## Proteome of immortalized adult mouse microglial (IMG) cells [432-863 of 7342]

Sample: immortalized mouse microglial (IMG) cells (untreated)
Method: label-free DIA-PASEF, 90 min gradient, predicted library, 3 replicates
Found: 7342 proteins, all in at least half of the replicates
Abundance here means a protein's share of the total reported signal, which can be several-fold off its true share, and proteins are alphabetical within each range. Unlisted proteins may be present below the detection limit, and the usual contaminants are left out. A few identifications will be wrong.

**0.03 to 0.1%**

Aars1
Abcf1
Acaa2
Acadm
Acly
Adh5
Ahnak
Ahsa1
Anxa4
Anxa6
Ap2b1
Api5
Araf
Arcn1
Arf4
Arf6
Arl8a
Arl8b
Arpc1b
Arpc5
Asph
Atp2a2
Atp2b1
Atp5mf
Atp5pd
Atp5po
Atp6v1e1
Basp1
Bax
Bcap31
Bpnt1
Brix1
Bsg
Btf3
Bub3
C1qbp
Calm1/Calm2/Calm3
Cand1
Caprin1
Cars1
Ccdc88b
Clic1
Copa
Coro1a
Cox5b
Cox6b1
Cpsf6
Csnk2a1
Cstb
Ctsa
Cyb5a
Cyb5b
Cyba
Cyc1
Dars1
Dbnl
Ddb1
Ddx1
Ddx39b
Dek
Dhx15
Dhx9
Dkc1
Dlst
Dnaja1
Dnaja2
Dpysl2
Dync1h1
Ebna1bp2
Eftud2
Eif2s1
Eif3d
Eif3f
Eif3j1
Eif4a3
Eif4b
Eif4e
Eif4g1
Eif4h
Eif5b
Emb
Ephx1
Etfa
Etfb
Fubp1
Galk1
Ganab
Gars1
Get3
Gnb2
Gspt1
Hadha
Hdac2
Hdgf
Hk2
Hk3
Hkdc1
Hmgn2
Hnrnpul2
Hp1bp3
Hsd17b10
Hsd17b12
Iars1
Ide
Idh1
Idh3a
Idh3g
Ilf3
Impa1
Impdh2
Ipo5
Isyna1
Itgb1
Kpna3
Lars1
Lbr
Lipa
Lonp1
Lrpprc
Lta4h
Luc7l2
Lyn
Lyz2
Magoh
Mars1
Mat2a
Matr3
Mbnl1
Mcm5
Mtap
Mtco1
Mtdh
Mthfd1
Mydgf
Nampt
Nans
Nasp
Nceh1
Ncf1
Nmt1
Nop56
Nptn
Nsun2
Nudt5
Nup93
Ogdh
Ola1
Pabpc4
Pafah1b1
Paics
Pck2
Pdha1
Pfas
Phf5a
Pla2g4a
Plaa
Plek
Pmm2
Ppp2cb
Ppp2r1a
Prdx4
Prdx6
Prep
Prkcsh
Prmt1
Prpf31
Prpf40a
Prpf8
Prps2
Psma2
Psma4
Psmb1
Psmb3
Psmb4
Psmb5
Psmb6
Psmb7
Psmc1
Psmc2
Psmc3
Psmd1
Psmd2
Psmd3
Psmd7
Ptprc
Qdpr
Rab11b/Rab11a
Rab1b
Rab2a
Rab35
Rab5c
Rad23b
Rbm14
Rbm8a
Rcc1
Rhog
Rpa1
Rpl22l1
Rpl23
Rplp2
Rpn2
Rps24
Rps28
Rragc
Rtn3
Ruvbl1
Ruvbl2
Safb
Sarnp
Sars1
Scp2
Sdha
Sec61b
Septin7
Serbp1
Serpinb6
Sf3b1
Sf3b3
Sh3bgrl
Sh3bgrl3
Shmt1
Sirpa
Slc16a1
Slc25a1
Slc25a11
Slc6a6
Snrnp200
Snrnp70
Snrpd2
Snrpd3
Snu13
Sod2
Spcs1
Sqstm1
Srprb
Srrt
Srsf2
Srsf5
Ssr2
Ssr4
Ssrp1
Stip1
Stmn1
Stt3a
Suclg1
Sumo2
Surf4
Tagln2
Tcirg1
Tfrc
Thop1
Thrap3
Tm9sf3
Tmed10
Tmed9
Tmpo
Tmx1
Tnpo1
Tpt1
Txndc17
Txnrd1
U2af1
U2af2
Uap1l1
Ube2l3
Ube2n
Ube2v1
Ugt1a7
Uqcrc2
Uqcrfs1
Uso1
Usp5
Utp20
Vapa
Vapb
Vps26a
Vps35
Vps4b
Wars1
Yars
Ywhab

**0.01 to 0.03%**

Acads
Acp1
Acsl4
Ak2
Akr1b8
Aldoc
Anp32a
Ap2m1
Atad3a
Atp5f1e
Atp5pb
Atp6v1c1
Atp6v1h
B2m
B4galnt1
Bcat1
Blmh
Bzw1
Cad
Cadm1
Ccdc47
Cd14
Cd44
Cd93
Celf2
Cept1
Chordc1
Copb2
Cse1l
Ctsl
Cyb5r3
Cyfip1
Ddx17
Ddx18
Ddx19a
Ddx52
Degs1
Dhfr
Dlat
Drg2
Eif2a
Eif6
Elmo1
Epb41l2
Fdps
Fen1
Gcsh
Gla
Gtpbp4
Hexa
Hk1
Hm13
Hnrnpdl
Hnrnph2
Hsd17b4
Hsph1
Itgam
Itgb2
Ldah
Lman1
Lrpap1
Maoa
Map2k1
Mapre1
Mcm2
Me2
Mgst1
Micos10
Mlec
Mpp1
Mri1
Mrto4
Mta2
Mvp
Myef2
Myg1
Myo1e
Naa50
Nat10
Ndufa8
Ndufb3
Ndufs1
Niban2
Noc2l
Nras
Nutf2
Pak2
Pdcd11
Pes1
Pfkl
Pitrm1
Plec
Pnp
Polr2a
Ppa1
Ppil1
Ppp1cb
Prdx5
Prps1
Psip1
Psma5
Psmc6
Psmd14
Purb
Pycr2
Rab6a
Rap2b
Rnmt
Rnpep
Rpf1
Rrm1
Rrp9
Scpep1
Sdcbp
Sdf2l1
Sec31a
Sec61a1
Sf1
Snrpa
Snx2
Spcs2
Srrm2
Stom
Stoml2
Strap
Sucla2
Tars1
Tm9sf2
Tmed2
Tmx3
Tomm40
Top1
Tpd52
Tpm3
Trim25
Trim43c
Ube2d3
Ube2m
Ube2v2
Uchl5
Uggt1
Vav1
Vps29
Vrk1
Vwa5a
Wdr12
Wdr36
Wdr77
Xpnpep1
Ywhae
Zmpste24